Title: Sulfite oxidase (SOX), Arabidopsis thaliana

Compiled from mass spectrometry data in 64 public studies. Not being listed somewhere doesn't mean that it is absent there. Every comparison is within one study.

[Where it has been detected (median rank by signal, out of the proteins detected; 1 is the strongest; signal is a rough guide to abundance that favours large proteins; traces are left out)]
• leaf epidermis — no. 380 of 3700 (1 study)
• leaf epidermis (Arabidopsis thaliana with Fusarium graminearum) — no. 490 of 3600 (1 study)
• cell suspension culture — no. 720 of 4800 (1 study)
• root — no. 1000 of 5700 (6 studies, 480 to 1300)
• seed — no. 590 of 1400 (3 studies, 450 to 680)
• rosette — no. 890 of 3100 (4 studies, 610 to 1500)
• seedling — no. 1000 of 4000 (19 studies, middle half 830 to 1200)
• leaf — no. 860 of 2800 (11 studies, middle half 590 to 1100)
• dry seed — no. 920 of 2800 (1 study)
• shoot — no. 1200 of 4400 (5 studies, 710 to 1600)
• whole plant — no. 1200 of 4600 (5 studies, 770 to 2700)
• cultured cells — no. 1500 of 3500 (3 studies, 1200 to 2500)
• seedling (Arabidopsis thaliana with Actinacidiphila bryophytorum) — no. 1400 of 2400 (1 study)
• mature pollen — no. 1900 of 3700 (1 study)
• seedling (Arabidopsis thaliana with Actinacidiphila cocklensis) — no. 1500 of 2400 (1 study)

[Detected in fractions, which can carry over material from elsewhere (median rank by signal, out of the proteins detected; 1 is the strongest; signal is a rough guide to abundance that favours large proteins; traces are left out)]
• leaf, ammonium sulfate fraction — no. 210 of 1300 (1 study)
• leaf apoplast, apoplastic fluid (Arabidopsis thaliana with Albugo laibachii) — no. 310 of 2000 (1 study)
• hypocotyl, cytosol — no. 390 of 2900 (1 study)
• leaf apoplast, apoplastic fluid — no. 330 of 1800 (1 study)
• leaf apoplast, apoplastic fluid (Arabidopsis thaliana with Albugo candida) — no. 480 of 2000 (1 study)
• leaf, apoplastic fluid — no. 390 of 1300 (1 study)
• cell suspension culture, soluble fraction — no. 940 of 6000 (1 study)
• seed, monosomes — no. 1300 of 6300 (1 study)
• seed, polysomes — no. 1300 of 5300 (1 study)

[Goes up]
• leaves of 28-day-old Arabidopsis thaliana plants; pNHP1 line vs wild type: 2.4× (n=3)
• apoplastic cell wall-associated proteins extracted with CaCl2 from rosettes of Arabidopsis thaliana accession Col-0; cold acclimation vs non-acclimated: 1.8× (n=4)
• seeds of Arabidopsis thaliana accession Cvi-0; imbibed (48 h) vs after-ripened seeds, monosomal fraction: 2.4× (n=3)
• seeds of Arabidopsis thaliana accession Cvi-0 vs seeds of Arabidopsis thaliana accession Col-0; Cvi-0 vs Col-0, imbibed seeds, monosomal fraction: 6.2× (n=3)
• seeds of Arabidopsis thaliana accession Cvi-0 vs seeds of Arabidopsis thaliana accession Col-0; Cvi-0 vs Col-0, imbibed seeds, polysomal fraction: 2.5× (n=3)
• whole seedlings of Arabidopsis thaliana Col-0 grown 3 days in the dark; 24 h white light vs 0 h (etiolated): 2× (n=3)
• whole Arabidopsis thaliana plants; var1-1 mutant vs wild type, under cold stress at 12 °C: 1.8× (n=3)
• Arabidopsis thaliana plants; nitrogen starvation vs control with nitrogen, in atg7 knockout: 1.6× (n=4)

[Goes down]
• Arabidopsis thaliana suspension cell cultures; phosphate vs phosphate-starved: 1.8× (n=4)
• Arabidopsis thaliana suspension cell cultures; phosphite vs phosphate-starved: 1.6× (n=4)
• rosette leaves of hydroponically grown Arabidopsis thaliana Col-0 plants; iron deficiency vs control: 3.4× (n=4)
• rosette leaves of hydroponically grown Arabidopsis thaliana Col-0 plants; simultaneous copper and iron deficiency vs control: 3.3× (n=4)
• leaves of hydroponically grown Arabidopsis thaliana plants carrying dexamethasone-inducible HvCKX2 (DEX:CKX); cold (5 °C, 7 days) at low light vs 20 °C at standard light, both with dexamethasone: 5×
• leaves of hydroponically grown Arabidopsis thaliana plants carrying dexamethasone-inducible Agrobacterium ipt (DEX:IPT); cold (5 °C, 7 days) at low light vs 20 °C at standard light, both with dexamethasone: 2.7×
• seeds of Arabidopsis thaliana Col-0; 48 h vs 26 h after imbibition: 1.5× (n=3)
• 6-day-old Arabidopsis thaliana Col-0 seedlings; lincomycin vs untreated, in Col-0: 1.8× (n=3)

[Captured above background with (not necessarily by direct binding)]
• streptavidin pull-downs of mitochondria from Arabidopsis thaliana root cell cultures; MTF BirA mitochondrial pull-down vs wild-type control pull-down: 2.3× (n=3)
• mRACE affinity purifications from Arabidopsis thaliana root cultures; mRACE pull-down of MTF-labelled mitochondria vs wild-type negative control, root cultures: 2.5× (n=3)
• anti-GFP pull-downs from Arabidopsis thaliana seedlings; GFP-FREE1 pull-down vs GFP alone: quantified only in GFP-FREE1 (n=3)